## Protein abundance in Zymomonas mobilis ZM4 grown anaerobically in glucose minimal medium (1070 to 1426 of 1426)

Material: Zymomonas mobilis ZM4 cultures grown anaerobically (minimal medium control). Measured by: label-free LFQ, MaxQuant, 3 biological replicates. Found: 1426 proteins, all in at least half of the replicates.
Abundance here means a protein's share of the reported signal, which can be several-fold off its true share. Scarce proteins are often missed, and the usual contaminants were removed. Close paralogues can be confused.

| gene or accession | protein | amount (ppm) | detected in |
| --- | --- | --- | --- |
| ZMO0497 |  | 27 | 3/3 |
| ZMO0359 | Penicillin-binding protein 2 | 27 | 3/3 |
| ZMO0747 | DUF3617 family protein | 27 | 3/3 |
| ZMO0082 | Chemotaxis protein methyltransferase | 27 | 3/3 |
| ZMO0972 | Hopanoid biosynthesis associated glycosyl transferase protein HpnI | 27 | 3/3 |
| ZMO1018 | Phospholipid/cholesterol/gamma-HCH transport system permease protein | 27 | 3/3 |
| ZMO1967 | beta-lactamase | 27 | 3/3 |
| ZMO0231 | Uncharacterized protein | 26 | 3/3 |
| ZMO1433 | DNA-directed DNA polymerase | 26 | 3/3 |
| ZMO0057 | Phage protein | 26 | 3/3 |
| ZMO0631 | Sigma54 specific transcriptional regulator, Fis family | 26 | 3/3 |
| ZMO1761 |  | 26 | 3/3 |
| ZMO0479 | Peptidoglycan-binding LysM | 26 | 3/3 |
| ZMO1811 |  | 25 | 3/3 |
| ZMO1243 | Uncharacterized protein ZMO1243 | 25 | 3/3 |
| ZMO1497 | Amino acid permease-associated region | 25 | 3/3 |
| ZMO0350 | ParB-like nuclease | 25 | 3/3 |
| ZMO1903 | Hydroxymethylbilane synthase | 25 | 3/3 |
| ZMO1318 | Thymidylate kinase | 25 | 3/3 |
| ZMO1121 | Transcriptional regulator, MerR family | 25 | 3/3 |
| ZMO0315 | C-type lysozyme inhibitor domain-containing protein | 25 | 3/3 |
| ZMO0703 | Acyl-peptide hydrolase | 25 | 3/3 |
| ZMO0013 | dITP/XTP pyrophosphatase | 25 | 3/3 |
| ZMO1568 | TonB-dependent receptor | 25 | 3/3 |
| ZMO0400 | Uncharacterized protein | 24 | 3/3 |
| queF | NADPH-dependent 7-cyano-7-deazaguanine reductase | 24 | 3/3 |
| ZMO0571 | Binding-protein-dependent transport systems inner membrane component | 24 | 3/3 |
| glnD | Bifunctional uridylyltransferase/uridylyl-removing enzyme | 24 | 3/3 |
| ZMO1923 | Sulfatase | 24 | 3/3 |
| ZMO1317 | Thymidylate kinase | 24 | 3/3 |
| ZMO1399 | Fatty acid hydroxylase | 23 | 3/3 |
| ZMO1813 |  | 23 | 3/3 |
| rsmG | Ribosomal RNA small subunit methyltransferase G | 23 | 3/3 |
| ZMO1169 | ATPase BadF/BadG/BcrA/BcrD type | 23 | 3/3 |
| ZMO1118 | Glutathione S-transferase domain protein | 23 | 3/3 |
| ZMO1183 | TPR repeat-containing protein | 23 | 3/3 |
| ZMO1094 | Beta-lactamase domain protein | 23 | 3/3 |
| ZMO0156 | Uncharacterized protein | 23 | 3/3 |
| ZMO0770 | Magnesium transporter MgtE | 23 | 3/3 |
| ZMO1586 | Bacterioferritin | 22 | 3/3 |
| ZMO0916 | Heavy metal transport/detoxification protein | 22 | 3/3 |
| truA | tRNA pseudouridine synthase A | 22 | 3/3 |
| ZMO1619 | GatB/YqeY domain-containing protein | 22 | 3/3 |
| ZMO1026 | Uncharacterized protein | 22 | 3/3 |
| ZMO2014 | Uncharacterized protein | 21 | 3/3 |
| ZMO1915 |  | 21 | 3/3 |
| ZMO0020 | LUD domain-containing protein | 21 | 3/3 |
| ZMO1696 | Zinc-type alcohol dehydrogenase-like protein | 21 | 3/3 |
| ZMO0101 | NAD-dependent epimerase/dehydratase | 21 | 3/3 |
| ZMO0659 | HAD-superfamily subfamily IB hydrolase, TIGR01490 | 21 | 3/3 |
| ZMO0140 | protein-tyrosine-phosphatase | 21 | 3/3 |
| ZMO1057 | GCN5-related N-acetyltransferase | 21 | 3/3 |
| ZMO1158 | Aspartate racemase | 21 | 3/3 |
| xseB | Exodeoxyribonuclease 7 small subunit | 21 | 3/3 |
| ZMOp407 |  | 21 | 2/3 |
| ZMO1020 | ornithine decarboxylase | 21 | 3/3 |
| ZMO0907 | Glucans biosynthesis glucosyltransferase H | 20 | 3/3 |
| ZMO1084 | Cyclic di-GMP-binding protein | 20 | 3/3 |
| ZMO0984 | Peptidase M23 | 20 | 3/3 |
| ZMO1059 | dihydroneopterin aldolase | 20 | 3/3 |
| gntP | Gluconate permease | 20 | 3/3 |
| ZMO0601 | histidine kinase | 20 | 3/3 |
| ZMO1365 | diguanylate cyclase | 20 | 3/3 |
| ZMO1381 | Aminoglycoside phosphotransferase | 20 | 3/3 |
| rlmE | Ribosomal RNA large subunit methyltransferase E | 19 | 3/3 |
| ZMO1868 | Biotin/acetyl-CoA-carboxylase ligase | 19 | 3/3 |
| ZMO0909 | Glycosyl transferase group 1 | 19 | 3/3 |
| ZMO0888 | Resolvase domain protein | 19 | 3/3 |
| ZMO0274 | RNA polymerase sigma-54 factor | 19 | 3/3 |
| ZMO0998 |  | 19 | 3/3 |
| ZMO1301 | WavE lipopolysaccharide synthesis | 19 | 3/3 |
| ZMO0963 | Transcriptional regulator, TetR family | 19 | 3/3 |
| ZMO1788 | Uncharacterized protein | 19 | 3/3 |
| ZMO0092 | Uncharacterized protein | 19 | 3/3 |
| ZMO1579 | Hydrolases of the alpha/beta superfamily K06889 | 19 | 3/3 |
| ZMO1677 | Adenine DNA glycosylase | 18 | 3/3 |
| ZMO0003 |  | 18 | 3/3 |
| ZMO1194 | DNA protecting protein DprA | 18 | 3/3 |
| atpB | ATP synthase subunit a | 18 | 3/3 |
| ZMO1561 | Short-chain dehydrogenase/reductase SDR | 18 | 3/3 |
| ZMO0028 | Restriction endonuclease | 18 | 3/3 |
| ZMO0548 | histidine kinase | 18 | 3/3 |
| truB | tRNA pseudouridine synthase B | 18 | 3/3 |
| ZMO1536 | ATPase involved in DNA repair | 18 | 3/3 |
| ZMO1743 | Bis(5'nucleosyl)-tetraphosphatase, ApaH | 18 | 3/3 |
| ZMO1578 | Short-chain dehydrogenase/reductase SDR | 18 | 3/3 |
| ZMO0939 | Guanine deaminase | 18 | 3/3 |
| ZMO0002 | Aminotransferase class I and II | 18 | 3/3 |
| coaX | Type III pantothenate kinase | 17 | 3/3 |
| ZMO0037 | PTS IIA-like nitrogen-regulatory protein PtsN | 17 | 3/3 |
| ZMO0597 | Uncharacterized protein | 17 | 3/3 |
| ZMO1231 | Single-stranded-DNA-specific exonuclease RecJ | 17 | 3/3 |
| ZMO0133 | Sel1 domain protein repeat-containing protein | 17 | 3/3 |
| ZMO2005 | ATP synthase protein I | 17 | 3/3 |
| ZMO1979 | Chromosome partitioning protein ParA | 17 | 3/3 |
| rsmA | Ribosomal RNA small subunit methyltransferase A | 17 | 3/3 |
| ZMO1919 | Thiol-disulfide isomerase | 17 | 3/3 |
| ZMO0774 | Transcriptional regulator, LysR family | 17 | 3/3 |
| ZMO1042 | TPM domain-containing protein | 17 | 3/3 |
| ZMO1920 | Sulfur globule protein | 17 | 3/3 |
| ZMO1949 | Ribosyldihydronicotinamide dehydrogenase (Quinone) | 17 | 3/3 |
| ZMOp338 |  | 16 | 3/3 |
| ZMO1838 | TOBE domain protein | 16 | 3/3 |
| ZMO0263 | Aspartyl protease | 16 | 3/3 |
| ZMO1081 | CobQ/CobB/MinD/ParA nucleotide binding domain-containing protein | 16 | 3/3 |
| ZMO1655 | Antioxidant, AhpC/TSA family protein | 16 | 3/3 |
| ZMO0039 |  | 16 | 3/3 |
| ZMO0290 | DUF445 domain-containing protein | 16 | 3/3 |
| dnaA | Chromosomal replication initiator protein DnaA | 16 | 3/3 |
| ZMO0121 | Replication-associated recombination protein A | 16 | 3/3 |
| ZMO1884 |  | 16 | 3/3 |
| ZMO0866 | Cation diffusion facilitator family transporter | 16 | 3/3 |
| ZMO1414 | Peptidase M22 glycoprotease | 15 | 3/3 |
| ZMO0894 | NERD domain protein | 15 | 3/3 |
| ZMO0686 | Signal transduction protein | 15 | 3/3 |
| ZMOp238 |  | 15 | 3/3 |
| ZMO1992 | Carboxymethylenebutenolidase | 15 | 3/3 |
| ZMO1377 | OmpL-like beta-barrel porin-2 | 15 | 3/3 |
| ZMO1216 | histidine kinase | 14 | 3/3 |
| ZMO1998 |  | 14 | 3/3 |
| ZMO0265 | Uncharacterized protein | 14 | 3/3 |
| ZMO1634 | Smr protein/MutS2 | 14 | 3/3 |
| ZMO1874 | BolA family protein | 14 | 3/3 |
| ZMOp318 |  | 14 | 3/3 |
| ZMO1402 | Iron-sulfur cluster assembly accessory protein | 14 | 3/3 |
| ZMO0269 | Uncharacterized protein | 14 | 3/3 |
| ZMO0471 | Transcriptional regulator, LysR family | 14 | 3/3 |
| ZMO1932 | Uncharacterized protein | 13 | 3/3 |
| ZMO0718 |  | 13 | 3/3 |
| ZMOp430 |  | 13 | 3/3 |
| plsY | Glycerol-3-phosphate acyltransferase | 13 | 3/3 |
| ZMO0947 | Glycosyl transferase family 2 | 13 | 3/3 |
| ZMO0777 | Beta-lactamase domain protein | 13 | 3/3 |
| ZMOp339 |  | 13 | 3/3 |
| ZMO1748 | Transcriptional regulator, ArsR family | 12 | 3/3 |
| ZMO1921 |  | 12 | 3/3 |
| ZMO1068 | Preprotein translocase subunit SecD | 12 | 3/3 |
| ZMO1711 | PurR-regulated permease PerM | 12 | 3/3 |
| ZMO1197 |  | 12 | 3/3 |
| hemH | Ferrochelatase | 12 | 3/3 |
| ZMO0507 | Protein ZMO0507 | 12 | 3/3 |
| ZMO0428 | FeS assembly SUF system protein | 12 | 3/3 |
| ZMO2023 | peptidoglycan lytic exotransglycosylase | 11 | 3/3 |
| ZMOp332 |  | 11 | 3/3 |
| ZMO2026 | Uncharacterized protein | 11 | 3/3 |
| ZMOp434 |  | 11 | 3/3 |
| ZMO1876 | DUF2497 domain-containing protein | 11 | 3/3 |
| ZMO0710 | DUF2066 domain-containing protein | 11 | 3/3 |
| rlmH | Ribosomal RNA large subunit methyltransferase H | 11 | 3/3 |
| ZMO0197 | Penicillin-binding protein 1A | 11 | 3/3 |
| ZMO1704 | Peptidase S16 lon domain protein | 11 | 3/3 |
| ZMOp231 |  | 11 | 3/3 |
| ZMO1088 |  | 11 | 3/3 |
| ZMOp327 |  | 11 | 3/3 |
| ZMO0956 | Ubiquinol-cytochrome c reductase iron-sulfur subunit | 11 | 3/3 |
| ZMO0958 | Cytochrome c1 | 11 | 3/3 |
| ZMO1390 | Phosphatidate cytidylyltransferase | 10 | 3/3 |
| ZMO0043 | Nucleoside triphosphate pyrophosphatase | 10 | 3/3 |
| ZMO1679 | AMP nucleosidase | 10 | 3/3 |
| hrcA | Heat-inducible transcription repressor HrcA | 10 | 3/3 |
| ZMO1587 | Uncharacterized protein | 10 | 3/3 |
| ZMO0695 | Uncharacterized protein | 10 | 3/3 |
| ZMO0325 | Beta-barrel assembly complex subunit BamF | 10 | 3/3 |
| lipB | Octanoyltransferase | 10 | 3/3 |
| ZMOp340 |  | 9.9 | 3/3 |
| ZMO1989 | Methylated-DNA/protein-cysteine methyltransferase | 9.9 | 3/3 |
| ZMO0403 | Ppx/GppA phosphatase | 9.8 | 3/3 |
| ZMOp211 |  | 9.8 | 3/3 |
| ZMO1438 | Transcriptional regulator, AsnC family | 9.6 | 3/3 |
| ZMO1960 | Uncharacterized protein | 9.6 | 3/3 |
| ZMO1012 | Uncharacterized protein | 9.6 | 3/3 |
| ZMO1997 | Protoporphyrinogen IX oxidase | 9.5 | 3/3 |
| ZMO1305 | BMFP domain-containing protein YqiC | 9.5 | 3/3 |
| ZMO0059 | Glycerate kinase | 9.3 | 3/3 |
| ZMO1447 | GumN family protein | 9.3 | 3/3 |
| ZMO1065 | Phage shock protein C, PspC | 9.2 | 3/3 |
| ZMO1049 | Phosphate transport system permease protein PstA | 9.2 | 3/3 |
| ZMO0472 | RpsU-divergently transcribed protein | 9.2 | 3/3 |
| rnhB | Ribonuclease HII | 9.2 | 3/3 |
| ZMO1524 | EamA domain-containing protein | 9.2 | 3/3 |
| ZMO1458 | Uncharacterized protein | 9.1 | 3/3 |
| ZMO0815 | Uncharacterized protein | 9.1 | 3/3 |
| ZMO0060 | Uncharacterized protein | 9.1 | 3/3 |
| ZMO1603 | Beta-lactamase hydrolase-like protein phosphatase-like domain-containing protein | 8.9 | 3/3 |
| trmD | tRNA (guanine-N(1)-)-methyltransferase | 8.9 | 3/3 |
| ZMO1572 | Cytochrome d ubiquinol oxidase, subunit II | 8.9 | 3/3 |
| ZMO1808 | Uncharacterized protein | 8.8 | 3/3 |
| ZMO1680 | Extensin family protein | 8.5 | 3/3 |
| ZMO0268 | Uncharacterized protein | 8.4 | 3/3 |
| ZMO1102 | histidine kinase | 8.4 | 3/3 |
| ZMO2007 | DUF2155 domain-containing protein | 8.3 | 3/3 |
| ZMO0785 | Putative pre-16S rRNA nuclease | 8.3 | 3/3 |
| ZMO0394 | Uncharacterized protein | 8.2 | 3/3 |
| ZMOp219 |  | 8.1 | 3/3 |
| grp | Glutamate uptake regulatory protein | 8.1 | 3/3 |
| ZMO0456 | Ferredoxin | 8.1 | 3/3 |
| ZMO0513 | Phosphoesterase PA-phosphatase related protein | 8.1 | 3/3 |
| ZMO1159 | CDP-diacylglycerol--serine O-phosphatidyltransferase | 8.1 | 3/3 |
| ZMO1855 | Glutamine amidotransferase class-I | 8 | 3/3 |
| ZMO0675 | Transcriptional regulator, LysR family | 8 | 3/3 |
| ZMO0122 | Uncharacterized protein | 7.9 | 3/3 |
| ZMO2012 | Carrier domain-containing protein | 7.9 | 3/3 |
| ZMO1809 |  | 7.8 | 3/3 |
| ZMO1465 | Serine transporter | 7.7 | 3/3 |
| ZMO0331 | Murein endopeptidase K | 7.7 | 3/3 |
| ZMO1639 |  | 7.6 | 3/3 |
| ZMO0873 | Hopanoid-associated phosphorylase | 7.6 | 3/3 |
| ZMO0293 | Sugar transporter | 7.4 | 3/3 |
| ZMO1326 | PTS system fructose subfamily IIA component | 7.4 | 3/3 |
| ZMO0208 | GCN5-related N-acetyltransferase | 7.4 | 3/3 |
| lexA | LexA repressor | 7.4 | 3/3 |
| ZMO1945 | Phenazine biosynthesis protein PhzF family | 7.3 | 3/3 |
| ZMO1232 | Glycosyl transferase group 1 | 7.2 | 3/3 |
| tdk | Thymidine kinase | 7.2 | 3/3 |
| ZMO0301 | PepSY-associated TM helix domain protein | 7.2 | 3/3 |
| ZMO0258 | histidine kinase | 7.2 | 3/3 |
| ZMO0112 | PepSY domain-containing protein | 7 | 3/3 |
| pth | Peptidyl-tRNA hydrolase | 7 | 3/3 |
| ZMO0345 | Endonuclease/exonuclease/phosphatase | 7 | 3/3 |
| ZMO0737 |  | 6.9 | 3/3 |
| ZMO1975 | Ornithine cyclodeaminase/mu-crystallin | 6.9 | 3/3 |
| ZMO0882 | Methyl-accepting chemotaxis sensory transducer | 6.9 | 3/3 |
| ZMO1455 | Resolvase domain protein | 6.9 | 3/3 |
| ybeY | Endoribonuclease YbeY | 6.9 | 3/3 |
| ZMO0011 | RiboL-PSP-HEPN domain-containing protein | 6.8 | 3/3 |
| ZMO1295 |  | 6.8 | 3/3 |
| ZMO0632 |  | 6.7 | 3/3 |
| ZMO0233 | SnoaL-like domain-containing protein | 6.7 | 3/3 |
| ZMOp404 |  | 6.7 | 3/3 |
| ZMO0562 | Aminotransferase class I and II | 6.6 | 3/3 |
| ZMO0606 | Flagellar protein FlgJ N-terminal domain-containing protein | 6.6 | 3/3 |
| coaE | Dephospho-CoA kinase | 6.4 | 3/3 |
| ZMO1151 | Phosphatidate cytidylyltransferase | 6.4 | 3/3 |
| ZMO1255 | Cytochrome c assembly protein | 6.3 | 3/3 |
| ZMO0653 | PurR-regulated permease PerM | 6.3 | 3/3 |
| ZMO0736 | Biotin carboxyl carrier protein of acetyl-CoA carboxylase | 6.2 | 3/3 |
| ZMO1662 |  | 6.1 | 3/3 |
| ZMO0786 | Membrane bound FAD containing D-sorbitol dehydrogenase | 6.1 | 3/3 |
| ZMO1450 | Deoxyribodipyrimidine photo-lyase | 6.1 | 3/3 |
| ZMO1069 | Heat shock protein DnaJ domain protein | 6 | 3/3 |
| tatB | Sec-independent protein translocase protein TatB | 5.9 | 3/3 |
| ZMO1672 | Uncharacterized protein | 5.8 | 3/3 |
| ZMO0398 | Uncharacterized protein | 5.8 | 3/3 |
| ZMO1961 | DUF2336 domain-containing protein | 5.8 | 3/3 |
| ZMO1473 | Uncharacterized protein | 5.8 | 3/3 |
| ZMO1631 | TonB-dependent siderophore receptor | 5.6 | 3/3 |
| ZMO0930 | DUF2570 domain-containing protein | 5.6 | 3/3 |
| ZMO1337 | Putative quercetin 2,3-dioxygenase ZMO1337 | 5.6 | 3/3 |
| ZMO0406 | Transport permease protein | 5.6 | 3/3 |
| ZMO1456 | Lysine exporter protein (LYSE/YGGA) | 5.6 | 3/3 |
| ZMO0688 | Auxin Efflux Carrier | 5.5 | 3/3 |
| ZMO0616 | MotA/TolQ/ExbB proton channel | 5.4 | 3/3 |
| ZMO1196 | Major facilitator superfamily MFS_1 | 5.4 | 3/3 |
| uppS | Isoprenyl transferase | 5.4 | 3/3 |
| ruvA | Holliday junction branch migration complex subunit RuvA | 5.4 | 3/3 |
| ZMO1181 | N-formylglutamate amidohydrolase | 5.3 | 3/3 |
| ZMO0064 | Carbohydrate-selective porin OprB | 5.2 | 3/3 |
| ZMO1064 | Phage shock protein B | 5.2 | 3/3 |
| ZMO0880 | histidine kinase | 5.1 | 3/3 |
| ZMO1786 | Uncharacterized protein | 5.1 | 3/3 |
| ZMO1554 | Ribosomal RNA small subunit methyltransferase E | 5.1 | 3/3 |
| ZMO0031 | TonB-dependent receptor | 5.1 | 3/3 |
| ZMO0809 | UPF0235 protein ZMO0809 | 5 | 2/3 |
| ZMO0666 | DUF1318 domain-containing protein | 4.9 | 3/3 |
| ZMO1854 | Transcriptional regulator, GntR family with aminotransferase domain | 4.9 | 3/3 |
| ZMO0174 | SnoaL | 4.9 | 3/3 |
| ZMO0928 | Peptidase S58 DmpA | 4.9 | 3/3 |
| ZMO0952 |  | 4.8 | 3/3 |
| ZMO0546 | Sulphate transporter | 4.7 | 3/3 |
| ZMO0150 | GCN5-related N-acetyltransferase | 4.7 | 3/3 |
| ZMO0281 | Transcriptional regulator, TetR family | 4.5 | 3/3 |
| hisE | Phosphoribosyl-ATP pyrophosphatase | 4.4 | 3/3 |
| ZMO0626 | RNA polymerase, sigma 28 subunit, FliA/WhiG | 4.4 | 3/3 |
| ZMO1950 | Aminotransferase | 4.4 | 3/3 |
| ZMO0336 | Heat shock protein DnaJ domain protein | 4.4 | 3/3 |
| aroK | Shikimate kinase | 4.4 | 3/3 |
| aat | Leucyl/phenylalanyl-tRNA--protein transferase | 4.4 | 3/3 |
| ZMO1624 | Mg chelatase, subunit ChlI | 4.3 | 3/3 |
| ZMO0877 | Uncharacterized protein | 4.3 | 3/3 |
| ZMO0173 | Cell division protein ZapA | 4.3 | 3/3 |
| ZMO1540 | FeoA family protein | 4.2 | 3/3 |
| ZMO0830 | Probable peptidoglycan glycosyltransferase FtsW | 4.1 | 3/3 |
| ZMO0277 | Lipopolysaccharide export system protein LptC | 4.1 | 3/3 |
| ZMO1308 | DNA polymerase III chi subunit HolC | 4.1 | 3/3 |
| ZMO0614 | Flagellar basal body rod protein FlgB | 4.1 | 3/3 |
| ZMO1880 | Uncharacterized protein | 4 | 3/3 |
| ZMO0824 | Uncharacterized protein | 3.9 | 3/3 |
| ZMO1822 | TonB-dependent siderophore receptor | 3.9 | 3/3 |
| ZMO0380 | Portal protein | 3.9 | 3/3 |
| ZMO1875 | Aldolase | 3.9 | 3/3 |
| ZMO1670 | Uncharacterized protein | 3.8 | 3/3 |
| ZMO0393 | Uncharacterized protein | 3.6 | 3/3 |
| ZMO0981 | ABC transporter related protein | 3.6 | 3/3 |
| ZMO0647 |  | 3.6 | 3/3 |
| ZMO0744 | Transporter | 3.5 | 3/3 |
| ZMOp111 |  | 3.5 | 3/3 |
| ZMO0957 | Cytochrome b | 3.4 | 3/3 |
| ZMO1625 |  | 3.4 | 3/3 |
| ZMO0307 | Capsule polysaccharide biosynthesis protein | 3.3 | 3/3 |
| miaA | tRNA dimethylallyltransferase | 3.3 | 3/3 |
| ZMO0160 | Thioesterase superfamily protein | 3.2 | 3/3 |
| ZMO1324 | HPr kinase | 3.2 | 3/3 |
| ZMO0195 | N-acetylmuramoyl-L-alanine amidase | 3.2 | 3/3 |
| ZMOp328 |  | 3.2 | 3/3 |
| ZMO0706 |  | 3.1 | 3/3 |
| ZMO0371 | Aspartate racemase | 3.1 | 3/3 |
| ZMO0573 | Glutaredoxin, GrxB family | 3.1 | 3/3 |
| ZMO1276 | Uncharacterized protein | 3.1 | 3/3 |
| ZMO1859 | Carbohydrate-selective porin OprB | 3.1 | 2/3 |
| ZMOp415 |  | 3 | 3/3 |
| ZMO0784 |  | 2.9 | 3/3 |
| ZMO1591 | Phospholipid/cholesterol/gamma-HCH transport system permease protein | 2.9 | 3/3 |
| ZMO0793 | Uncharacterized protein | 2.8 | 3/3 |
| ZMO1584 |  | 2.7 | 3/3 |
| ZMO1101 | tRNA threonylcarbamoyladenosine biosynthesis protein TsaE | 2.6 | 3/3 |
| ZMOp311 |  | 2.6 | 3/3 |
| ZMO1112 |  | 2.5 | 3/3 |
| ZMO1545 | Heat shock protein DnaJ domain protein | 2.5 | 3/3 |
| ZMO1826 | Nitrogenase iron-molybdenum cofactor biosynthesis protein NifE | 2.5 | 3/3 |
| ZMO1611 | DUF3618 domain-containing protein | 2.5 | 3/3 |
| ZMO0349 | UPF0301 protein ZMO0349 | 2.5 | 3/3 |
| ZMOp344 |  | 2.4 | 3/3 |
| ZMO1734 | CDP-glycerol:poly(Glycerophosphate) glycerophosphotransferase | 2.4 | 3/3 |
| ZMO1857 | Transcriptional regulator, LysR family | 2.4 | 3/3 |
| ZMO1027 | Anaerobic ribonucleoside-triphosphate reductase activating protein | 2.2 | 3/3 |
| ZMO1735 | Glycosyl transferase group 1 | 2.2 | 3/3 |
| ZMO0502 | Uncharacterized protein | 2.2 | 3/3 |
| ZMO0940 | Transcriptional regulator, MarR family | 2.1 | 3/3 |
| ZMO1129 | Uncharacterized protein | 2.1 | 3/3 |
| ZMO0079 | Response regulator receiver protein | 2 | 3/3 |
| ZMO0496 | Surface antigen (D15) | 2 | 3/3 |
| ZMO1252 | Cytochrome c biogenesis factor-like protein | 2 | 3/3 |
| ZMO1849 | Alginate export domain-containing protein | 2 | 3/3 |
| ihfA | Integration host factor subunit alpha | 2 | 3/3 |
| ZMO1061 | Sigma54 specific transcriptional acivator, PspF, Fis family | 2 | 3/3 |
| ZMO0652 | Flagellar secretion chaperone FliS | 2 | 3/3 |
| ZMO1131 | Cyclase/dehydrase | 1.8 | 3/3 |
| ZMO0390 | Uncharacterized protein | 1.8 | 3/3 |
| ZMO1372 | Short-chain dehydrogenase/reductase SDR | 1.7 | 3/3 |
| ZMO1691 | Ribonuclease BN | 1.7 | 3/3 |
| ZMO0267 | Aspartyl protease | 1.7 | 3/3 |
| ZMO1426 | DNA repair protein RadC | 1.7 | 3/3 |
| ZMOp109 |  | 1.7 | 3/3 |
| ZMO1185 | Uracil-DNA glycosylase superfamily | 1.6 | 3/3 |
| ZMO1883 | D-isomer specific 2-hydroxyacid dehydrogenase NAD-binding protein | 1.5 | 3/3 |
| ZMO0941 | NAD-dependent epimerase/dehydratase | 1.5 | 3/3 |
| rnhA | Ribonuclease H | 1.5 | 3/3 |
| ZMOp202 |  | 1.4 | 3/3 |
| ZMO1457 | Lysosomal dipeptide transporter MFSD1 | 1.3 | 3/3 |
| ZMOp309 |  | 1.1 | 3/3 |
| ZMO0598 | Integrase family protein | 0.85 | 3/3 |
| ZMO0084 | CheX protein | 0.75 | 2/3 |
| ZMO0440 | Uncharacterized protein | 0.73 | 2/3 |
| ZMO1851 | Flavodoxin | 0.57 | 2/3 |
| ZMO0343 | Probable branched-chain-amino-acid aminotransferase | 0.4 | 2/3 |
| ZMO1382 | Aminotransferase class-III | 0.33 | 2/3 |
| ruvC | Crossover junction endodeoxyribonuclease RuvC | 0.21 | 3/3 |